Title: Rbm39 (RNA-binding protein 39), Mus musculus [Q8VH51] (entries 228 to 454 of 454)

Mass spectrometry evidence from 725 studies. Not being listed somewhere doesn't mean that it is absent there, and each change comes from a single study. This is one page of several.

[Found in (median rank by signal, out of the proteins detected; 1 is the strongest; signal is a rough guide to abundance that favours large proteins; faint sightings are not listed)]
glomeruli; rank 2200 of 9700 (1 study)
embryo; rank 1700 of 5400 (2 studies, 510 to 2800)
skin; rank 1200 of 2600 (4 studies, 1100 to 1400)
kidney; rank 1800 of 5700 (21 studies, middle half 1300 to 2000)
ileum; rank 920 of 1600 (3 studies, 790 to 1100)
gastric epithelial cells; rank 1500 of 4400 (1 study)
hippocampal CA pyramidal cell layer; rank 1400 of 3800 (1 study)
reprogrammed hepatocytes; rank 1500 of 3800 (1 study)
liver; rank 1700 of 5100 (74 studies, middle half 1400 to 2000)
cecum; rank 1600 of 4200 (1 study)
primary hepatocytes; rank 1700 of 4900 (2 studies, 1600 to 1900)
aortic root; rank 1200 of 2400 (1 study)
induced regulatory T cells; rank 1500 of 3800 (1 study)
kidney tubules; rank 2000 of 6100 (2 studies, 1900 to 2100)
hypothalamus; rank 2000 of 6300 (5 studies, 1300 to 2600)
RIL-175 cells; rank 1100 of 1900 (1 study)
C2C12 myoblasts; rank 1100 of 1700 (1 study)
lens; rank 1400 of 3100 (2 studies, 1100 to 1800)
lineage-negative bone marrow cells; rank 1600 of 4000 (1 study)
monocytic MDSCs; rank 1100 of 1900 (1 study)
pulmonary artery smooth muscle cells; rank 1200 of 2200 (1 study)
skeletal muscle; rank 1900 of 5200 (4 studies, 1500 to 2600)
sciatic nerve; rank 2100 of 6400 (5 studies, 1600 to 2900)
cardiac endothelial cells; rank 1200 of 2100 (1 study)
bone marrow inflammatory monocytes; rank 2100 of 6700 (1 study)
dentate gyrus; rank 1600 of 3800 (2 studies, 1300 to 2000)
circle of Willis; rank 1700 of 4000 (1 study)
TtT/GF cells; rank 1200 of 2000 (1 study)
liver sinusoidal endothelial cells; rank 2200 of 6500 (1 study)
E0771 cells; rank 2100 of 6000 (1 study)
adipose tissue; rank 2200 of 6500 (1 study)
cerebral cortex; rank 2100 of 5600 (12 studies, middle half 1800 to 2600)
back skin; rank 1700 of 3600 (1 study)
bone marrow-derived dendritic cells (Mus musculus with Murine coronavirus); rank 1400 of 2600 (1 study)
thalamus; rank 2600 of 8800 (1 study)
brain; rank 2100 of 5500 (38 studies, middle half 1700 to 2300)
8-cell embryo; rank 1800 of 3900 (2 studies, 1500 to 2000)
cardiomyocytes; rank 2200 of 5800 (2 studies, 1600 to 2700)
epididymal white adipose tissue; rank 2100 of 5500 (4 studies, 1800 to 2700)
cortical astrocytes; rank 2300 of 6500 (1 study)
oocytes; rank 1800 of 3800 (4 studies, 830 to 2700)
cecal submucosal edema; rank 1300 of 2100 (1 study)
GT1-7 cells; rank 1800 of 3700 (1 study)
heart; rank 2000 of 4500 (21 studies, middle half 1800 to 2500)
subcutaneous white adipose tissue; rank 2300 of 6100 (3 studies, 1800 to 2500)
left ventricle; rank 2100 of 4900 (4 studies, 1700 to 3000)
prostate; rank 1700 of 3100 (2 studies, 1600 to 1700)
hippocampus; rank 2100 of 4700 (24 studies, middle half 1900 to 2400)
morula; rank 2000 of 4300 (2 studies, 1900 to 2100)
hippocampal graft (Homo sapiens with Mus musculus); rank 2700 of 7600 (1 study)
left atrium; rank 2300 of 5300 (2 studies, 2000 to 2500)
right ventricle; rank 2200 of 4900 (3 studies, 2100 to 2800)
gonadal adipose tissue; rank 2600 of 6400 (1 study)
right atrium; rank 2400 of 5500 (2 studies, 2200 to 2500)
podocytes; rank 2400 of 5500 (2 studies, 900 to 3900)
full-grown oocytes; rank 2100 of 4200 (1 study)
ventral tegmental area; rank 1800 of 3200 (1 study)
corpus callosum; rank 2300 of 5100 (2 studies, 2300 to 2400)
mixed forebrain culture; rank 1900 of 3300 (1 study)
1-cell embryo; rank 1600 of 2500 (1 study)
synovial fluid cells; rank 1900 of 3100 (1 study)
muscle; rank 2000 of 3500 (2 studies, 1900 to 2000)
cortex; rank 2200 of 4200 (1 study)
quadriceps muscle; rank 2200 of 4200 (2 studies, 1200 to 3200)
brainstem; rank 2400 of 5000 (2 studies, 1200 to 3700)
brown adipose tissue; rank 2400 of 4700 (7 studies, 1800 to 3400)
striatum; rank 2700 of 5700 (7 studies, 1500 to 3700)
prefrontal cortex; rank 2700 of 5600 (4 studies, 1600 to 2800)
late 2-cell embryo; rank 2600 of 5200 (2 studies, 2400 to 2800)
heart left ventricle; rank 2500 of 4600 (4 studies, 1800 to 3300)
cultured hippocampal neurons; rank 2400 of 4400 (1 study)
diaphragm; rank 2900 of 6100 (1 study)
visceral adipose tissue; rank 3000 of 6300 (2 studies, 2000 to 4000)
MII oocytes; rank 2800 of 5200 (2 studies, 2600 to 3000)
soleus muscle; rank 2800 of 4900 (4 studies, 2100 to 3400)
late 1-cell embryo; rank 2900 of 5200 (2 studies)
sperm; rank 2800 of 4700 (2 studies, 2500 to 3100)
subcutaneous adipose tissue; rank 3300 of 6200 (2 studies, 2400 to 4100)
nucleus accumbens; rank 3100 of 5400 (1 study)
midbrain; rank 3500 of 5100 (1 study)

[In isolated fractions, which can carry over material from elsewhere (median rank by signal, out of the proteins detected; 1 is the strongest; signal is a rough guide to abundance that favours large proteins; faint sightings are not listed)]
embryonic stem cells, chromatin; rank 94 of 3400 (6 studies, 41 to 370)
liver, pericentric heterochromatin; rank 80 of 2100 (1 study)
pluripotent stem cells, chromatin; rank 130 of 5600 (1 study)
liver, nucleus; rank 110 of 2800 (1 study)
early differentiated embryonic stem cells, chromatin; rank 130 of 4200 (1 study)
C2C12 cells, nucleus; rank 200 of 5800 (1 study)
brain, pericentric heterochromatin; rank 140 of 2800 (1 study)
epiblast stem cells, chromatin; rank 190 of 4000 (1 study)
brain, nucleus; rank 190 of 3100 (1 study)
pachytene/diplotene/diakinesis spermatocytes, chromatin; rank 160 of 2000 (1 study)
embryonic stem cells, nuclear extract; rank 210 of 3200 (2 studies, 170 to 240)
leptotene/zygotene spermatocytes, chromatin; rank 150 of 1700 (1 study)
embryonic fibroblasts, chromatin gradient fraction 5; rank 99 of 570 (1 study)
forebrain excitatory neurons, nucleus; rank 240 of 2100 (1 study)
embryonic stem cells, nucleus; rank 340 of 4200 (3 studies, 200 to 480)
bone marrow, cytoplasm; rank 450 of 7300 (1 study)
retina outer nuclear layer, outer nuclear layer; rank 310 of 3200 (1 study)
iKras PDAC cells, RNA-bound proteins (OOPS interface); rank 270 of 2200 (1 study)
embryonic stem cells, cell surface; rank 220 of 1000 (1 study)
embryonic fibroblasts, chromatin gradient fraction 4; rank 320 of 1900 (1 study)
bone marrow, membranes; rank 670 of 8500 (1 study)
embryonic stem cells, mitotic chromosomes; rank 410 of 3100 (1 study)
MIN6 cells, extracellular vesicles; rank 240 of 1100 (1 study)
M1 myeloid leukemia cells, cell surface; rank 220 of 800 (1 study)
embryonic fibroblasts, chromatin gradient fraction 2; rank 340 of 1900 (1 study)
hepatic stellate cells, membranes; rank 510 of 3900 (1 study)
mesothelial cells, membranes; rank 660 of 6000 (1 study)
small intestinal epithelial cells, membranes; rank 740 of 6400 (1 study)
C2C12 cells, cytoplasm; rank 780 of 6900 (1 study)
retina, membranes; rank 610 of 4200 (1 study)
T-cell blasts, exosomes; rank 530 of 3100 (1 study)
hepatic stellate cells, cytosol; rank 540 of 3100 (1 study)
stem cells, chromatin; rank 650 of 4300 (1 study)
small intestinal epithelial cells, cytosol; rank 700 of 4900 (1 study)
liver, nuclear extract; rank 800 of 6500 (1 study)
bone marrow-derived dendritic cells, phagosomes; rank 500 of 2300 (1 study)
macrophages, ribosomes; rank 400 of 1400 (1 study)
spleen, integral membranes; rank 520 of 2200 (1 study)
mesothelial cells, cytosol; rank 740 of 4200 (1 study)
RAW264.7 cells, phagosomes; rank 630 of 2800 (1 study)
neocortex, polysomes; rank 530 of 2000 (1 study)
Engelbreth-Holm-Swarm sarcoma, extracellular matrix; rank 490 of 1600 (1 study)
neocortex, 80S ribosomes; rank 600 of 2200 (1 study)
kidney, nuclear extract; rank 1100 of 7200 (1 study)
embryonic stem cells, cytosol; rank 750 of 3300 (1 study)
cancer-associated fibroblasts, culture medium; rank 800 of 3400 (1 study)
bone marrow neutrophils, neutrophil extracellular traps; rank 970 of 4600 (1 study)
lung, nuclear extract; rank 1200 of 7400 (1 study)
GT1-7 cells, mitochondria; rank 880 of 3400 (1 study)
T-cell blasts, T-cell immunological synaptosomes; rank 860 of 3300 (1 study)
cortical neuron soma, soma; rank 1200 of 5800 (1 study)
frontal cortex, synaptosomes; rank 860 of 3000 (1 study)
pancreas, soluble fraction; rank 1100 of 4000 (1 study)
liver, post-nuclear supernatant; rank 1100 of 3800 (1 study)
heart, membranes; rank 1300 of 4900 (1 study)
bone marrow neutrophils, neutrophil extracellular traps (Mus musculus with SFTS virus); rank 1200 of 4200 (1 study)
gonadal white adipocytes, culture medium; rank 1500 of 6900 (1 study)
brain microvessels, microvascular fragments; rank 1700 of 9100 (1 study)
MH-S cells, extracellular vesicles; rank 1200 of 4300 (1 study)
cerebral cortex, cytosol; rank 1700 of 8200 (1 study)
hippocampus, cytosol; rank 1800 of 7800 (1 study)
liver, cytoplasm; rank 1900 of 6600 (1 study)

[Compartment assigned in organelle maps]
nucleus; liver, RAW264.7 cells
nucleus, non-chromatin; E14TG2a cells

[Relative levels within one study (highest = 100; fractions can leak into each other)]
thymus 100, spleen 70, lung 8, kidney 3
blastocyst 100, morula 61, 8-cell embryo 51, 4-cell embryo 34, down to MII oocytes 25
liver pericentric heterochromatin 100, liver nucleus 49, brain pericentric heterochromatin 47, brain nucleus 33
microglia 100, BV-2 cells 38, cultured microglia 18
cerebellum 100, hippocampus 51, cerebral cortex 49
bone marrow 100, stomach 93, small intestine 93, large intestine 90, down to heart 35
dorsal spinal cord 100, paw skin 73, dorsal root ganglion 56, sciatic nerve 32
fractions of neural stem cells: nucleus 100, whole 41, cytosol 25
cerebellum 100, olfactory bulb 61, frontal cortex 51, tectum 46, down to striatum 43
fractions of 4T1 cells: small extracellular vesicles 100, large extracellular vesicles 61, 2800 g pellet 50, blebbisomes 35, down to motile vesicles 20

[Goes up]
trametinib plus nintedanib (3 days) vs untreated — secreted proteins in concentrated culture supernatant of mouse 9091 pancreatic cancer cells — 4× (n=3)
trametinib plus nintedanib (7 days) vs untreated — secreted proteins in concentrated culture supernatant of mouse 9091 pancreatic cancer cells — 4.7× (n=3)
DSS colitis day 80 vs healthy — decellularized extracellular matrix of colon from mice — 3.8× (n=5)
ZNG1 mutant vs wild type, both with Beng50 — cultured mouse cells with mutant ZNG1 vs cultured mouse cells with wild-type ZNG1 — 2× (n=4)
day 3 vs day 0 of reprogramming, wild-type — mouse embryonic fibroblasts and early iPSC colonies during reprogramming with Yamanaka factors — 1.9× (n=3)
8 weeks high-fat diet vs 8 weeks regular chow — epididymal visceral white adipose tissue of mice — 2.7× (n=5)
4 weeks high-fat diet then 4 weeks chow vs 8 weeks regular chow — epididymal visceral white adipose tissue of mice — 2.7× (n=5)
unilateral ureteral obstruction vs sham operation — kidney of adult mice — 3.5× (n=5)
MYC-driven hepatocellular carcinoma (MYC on) vs normal liver (MYC off) — liver of LAP-tTA/tetO-MYC mice — 3.2× (n=9)
4F mini-oocytes (day 21) vs in vivo fully grown oocytes — oocyte-like cells (mini-oocytes) induced in culture from mouse embryonic stem cells vs fully grown oocytes collected from ovaries of mice — 5.1× (n=3)
8F mini-oocytes (day 21) vs in vivo fully grown oocytes — oocyte-like cells (mini-oocytes) induced in culture from mouse embryonic stem cells vs fully grown oocytes collected from ovaries of mice — 4× (n=3)
24 h 2D culture of primary hepatocytes vs whole liver — primary hepatocytes isolated from liver of adult male C57BL/6NTac mice and 2D-cultured vs liver of adult male C57BL/6NTac mice — 2.7× (n=8)
Pkp2 conditional knockout vs control — right ventricle of mice — 1.4× (n=5)
smooth muscle-specific LRP1 knockout vs wild type — superior mesenteric artery of 14-week-old mice — 1.5× (n=4)

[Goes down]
Compound 27 Elovl1 inhibitor (7 days) vs vehicle — membrane fraction of bone marrow cells from INR leukemic mice co-cultured with bone marrow endothelial cells — 2.2× (n=3)
4 weeks vs 1 week of age — brain of C57BL/6J mice — 1.6× (n=9)
2i + LIF medium vs serum + LIF medium — chromatin purified by SPACE from 46C mouse embryonic stem cells — 1.5× (n=2)
4 weeks vs 1 week of age — kidney of C57BL/6J mice — 1.6× (n=10)
32 °C vs 37 °C, both in 350 mOsm/l medium — quiescent primary lung fibroblasts from mice, grown to confluence in culture — 1.3× (n=2)
APP NL-G-F knock-in vs wild type, 12 months old — CD11b-positive microglia isolated from cerebrum of mice — 1.6× (n=3)
valinomycin vs vehicle — mouse NIH-3T3 fibroblasts — 1.6× (n=3)
valinomycin with oleic acid vs valinomycin alone — mouse NIH-3T3 fibroblasts — 1.5× (n=3)
postnatal day 5 vs day 2 — oocytes isolated from mouse ovaries — 2× (n=6)
postnatal day 15 vs day 10 — oocytes isolated from mouse ovaries — 3.5× (n=6)
postnatal day 21 vs day 15 — oocytes isolated from mouse ovaries — 1.8× (n=6)
beta-cell Vps41 knockout vs floxed control — pancreatic islets of female mice — 1.6× (n=3)

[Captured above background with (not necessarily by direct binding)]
anti-RBM5 rabbit antibody pull-down vs no-antibody control, wild type — brain tissue of wild-type and R6/2 Huntington's disease model mice, co-immunoprecipitation — 2.2× (n=4)
UV cross-linked vs non-cross-linked, wild type — RNA-bound peptides from brain cells of 12-week-old wild-type and R6/2 Huntington's disease model mice — 13× (n=5)
UV cross-linked vs non-cross-linked, R6/2 model — RNA-bound peptides from brain cells of 12-week-old wild-type and R6/2 Huntington's disease model mice — 11× (n=5)
TUBA4A pull-down vs GFP alone — affinity pull-downs from cultured mouse cells — 2.6× (n=8)
anti-GR pull-down vs IgG pull-down, in wild-type cells — anti-GR ChIP pull-downs from mouse embryonic fibroblasts — 4× (n=3)
Klf2 pull-down vs control pull-down — nuclear extracts of mouse embryonic stem cells incubated with beads — 2.4× (n=2, technical repeats)
TRF2 ChIP vs IgG ChIP — ChIP pull-downs of crosslinked chromatin from mouse R1E embryonic stem cells — 2.2× (n=4)
EU-labelled vs no-EU control, 0 h of NANOG degradation — EU-RNA click-chemistry pull-downs from mouse embryonic stem cells — 5.2× (n=3)
EU-labelled vs no-EU control, 2 h of NANOG degradation — EU-RNA click-chemistry pull-downs from mouse embryonic stem cells — 6.5× (n=3)
EU-labelled vs no-EU control, 6 h of NANOG degradation — EU-RNA click-chemistry pull-downs from mouse embryonic stem cells — 3.1× (n=3)
TRF2 ChIP vs IgG ChIP — ChIP pull-downs of crosslinked chromatin from mouse liver — 26× (n=4)
GST-Zfp697 pull-down vs GST alone — GST pull-downs from nuclear extracts of livers of adult male C57BL/6N mice — 2.1× (n=3)
anti-ARGLU1 pull-down vs IgG, both vehicle-treated — RIME antibody pull-downs from mouse Neuro-2a cells — 8.9× (n=2)
anti-ARGLU1 pull-down vs IgG, both dexamethasone-treated — RIME antibody pull-downs from mouse Neuro-2a cells — 12× (n=2)
Biotin-pd7SK pull-down vs scrambled Biotin-scr control — streptavidin pull-downs with biotinylated RNA oligonucleotides from lysate of mouse NSC-34 cells — 12× (n=3)
CHD1 antibody pull-down vs IgG control pull-down — anti-CHD1 pull-downs of crosslinked chromatin from mouse prostate adenocarcinoma epithelial cells vs anti-IgG pull-downs of crosslinked chromatin from mouse prostate adenocarcinoma epithelial cells — 2.5× (n=2)
SSBP1 antibody vs PABPC1 antibody — antibody-guided proximity-labeling pull-downs from mouse RAW264.7 macrophage cells — 2.6× (n=3)

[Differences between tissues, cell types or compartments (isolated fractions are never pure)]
MoVes vs small EVs — extracellular vesicles from mouse 4T1 breast cancer cells — 4.4× lower (n=3)
MoVes vs large EVs — extracellular vesicles from mouse 4T1 breast cancer cells — 3.5× lower (n=3)
brain capillary fraction vs whole brain lysate — Mus musculus — 2.4× higher (n=4)
isolated brain endothelial cells vs full brain tissue — Mus musculus — 2.7× higher (n=4)
cerebellum vs hippocampus, males — Mus musculus synaptic membranes — 2.3× higher (n=4)
cerebellum vs frontal cortex — Mus musculus — 1.9× higher (n=8)
dentate gyrus granule cells vs CA pyramidal cells — Mus musculus — 2.4× higher (n=2)
dorsal spinal cord vs dorsal root ganglia — Mus musculus — 1.8× higher (n=6)
kidney vs brain — Mus musculus — 1.6× higher (n=2)
left atrium vs left ventricle — heart tissue of mice — 1.9× higher (n=3)
liver vs brain — Mus musculus — 1.4× higher (n=2)
lung vs liver, ZT7 — Mus musculus nuclear extract — 2.3× lower (n=3)
nucleus vs whole cell input — mouse neural stem cells — 2.4× higher (n=4)
nucleus vs cytosol — mouse neural stem cells — 3.6× higher (n=4)
outer nuclear layer vs photoreceptor segments, in control mice — Mus musculus — 7.8× higher (n=6)
exosomes vs parental cell lysate — Mus musculus T-cell blasts — 3.9× higher (n=3)

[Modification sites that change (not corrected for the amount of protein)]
S100 phosphorylation (Q8VH51): JAK2 V617F vs wild-type JAK2, both untreated — mouse Ba/F3 pro-B cells expressing JAK2 — 1.7× lower (n=4)
S100 phosphorylation (Q8VH51): EPO vs untreated, wild-type JAK2 — mouse Ba/F3 pro-B cells expressing JAK2 — 2.3× lower (n=4)
S100 phosphorylation (Q8VH51): ruxolitinib and EPO vs EPO alone, wild-type JAK2 — mouse Ba/F3 pro-B cells expressing JAK2 — 2.3× higher (n=4)
S129 phosphorylation (Q8VH51): BVD-523 vs no inhibitor, wild-type Erk1, day 3 — mouse NIH3T3 cell clones stably expressing human Erk1 — 29× higher (n=3)
S334 phosphorylation (Q8VH51): MEK inhibitor vs DMSO — mouse Ba/F3 pro-B cells expressing JAK2 V617F — 1.9× higher (n=4)
S334 phosphorylation (Q8VH51): day 3 vs day 1 after plating, Erk1 R84H — mouse NIH3T3 cell clones stably expressing human Erk1 — 3.6× higher (n=3)
S334 and/or S337 phosphorylation (Q8VH51): JAK2 V617F vs wild-type JAK2, both untreated — mouse Ba/F3 pro-B cells expressing JAK2 — 1.7× higher (n=4)
S334 and/or S337 phosphorylation (Q8VH51): ruxolitinib and EPO vs EPO alone, wild-type JAK2 — mouse Ba/F3 pro-B cells expressing JAK2 — 1.6× higher (n=4)
S337 phosphorylation (Q8VH51): MEK inhibitor vs DMSO — mouse Ba/F3 pro-B cells expressing JAK2 V617F — 1.8× higher (n=4)
S337 phosphorylation (Q8VH51): high KCl (56 mM, 5 min) vs low KCl (5.6 mM, 5 min) — cultured hippocampal neurons from mouse embryos (DIV21) — 2× higher (n=4)
S341 phosphorylation (Q8VH51): etoposide (0.5 µM, 4 h) vs untreated — mouse embryonic stem cells grown in SILAC medium — 1.7× higher (n=2)
T146 phosphorylation (Q8VH51): 450 mOsm/l medium vs 350 mOsm/l control, both at 37 °C — quiescent primary lung fibroblasts from mice, grown to confluence in culture — 1.3× higher (n=2)
Y99 phosphorylation (Q14498): 4OHT induction of cRAF-ErT2 (2 h) vs non-induced, both with DMSO — Erk1-knockout, Erk2-null mouse embryonic stem cells expressing analogue-sensitive Erk2 Q103A and inducible cRAF-ErT2 — 1.4× higher (n=3)
Y99 phosphotyrosine (Q8VH51): Fgfr2 lacking exon 18 vs full-length Fgfr2 — mouse NMuMG mammary epithelial cells stably expressing the indicated construct — 2× lower (n=3)